Pomk (Protein O-mannose kinase), Mus musculus [Q3TUA9]

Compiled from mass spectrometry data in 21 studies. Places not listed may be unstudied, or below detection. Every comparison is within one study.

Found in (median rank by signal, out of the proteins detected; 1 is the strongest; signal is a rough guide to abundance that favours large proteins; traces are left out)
kidney glomerulus: rank 2200 of 8800 (1 study)
peritoneal macrophages: rank 2900 of 6800 (1 study)
podocytes: rank 3400 of 7400 (1 study)
fibroblasts: rank 4500 of 7900 (1 study)
embryonic fibroblasts: rank 4600 of 7500 (4 studies, 3700 to 4600)
bone marrow-derived macrophages: rank 4900 of 7800 (1 study)
dorsal root ganglion: rank 5400 of 8800 (2 studies, 5300 to 5400)
colon epithelial cells: rank 5300 of 7700 (1 study)
striatum: rank 5400 of 7800 (1 study)
cortical neurons: rank 5900 of 8600 (1 study)
primary neurons: rank 6100 of 9200 (1 study)
glomeruli: rank 6800 of 9700 (1 study)

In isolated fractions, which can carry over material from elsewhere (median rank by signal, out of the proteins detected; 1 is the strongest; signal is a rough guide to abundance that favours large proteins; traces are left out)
lung, extracellular vesicles: rank 480 of 2600 (1 study)

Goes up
CD3/CD28 activation for 48 h vs non-stimulated, empty vector, in primary CD4+ T cells from mice transduced with an empty vector: 2x (n=4)
CRM12 C. rodentium-attached cells (6 dpi) vs uninfected, in EpCAM+ colonic epithelial cells sorted from distal colon of C57BL/6 mice: 1.3x (n=3)
CYLD-deficient vs wild-type, day 3 of reprogramming, in mouse embryonic fibroblasts and early iPSC colonies during reprogramming with Yamanaka factors: 1.8x (n=3)
CYLD-deficient vs wild-type, day 4 of reprogramming, in mouse embryonic fibroblasts and early iPSC colonies during reprogramming with Yamanaka factors: 1.7x (n=3)

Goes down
Elp3 knockout vs control, both with 50 nM rapamycin, in mouse EPP2 pancreatic cancer cells with doxycycline-induced Cas9: 1.6x (n=5)
Slc6a6 (TauT) knockout vs wild type, in Lin-negative leukemia stem cells sorted from spleens of leukemic mice: 1.8x (n=5)
Ndufs4 knockout vs non-targeting control, in allograft tumors of mouse melanoma cells grown in C57BL/6 mice: 1.4x (n=4)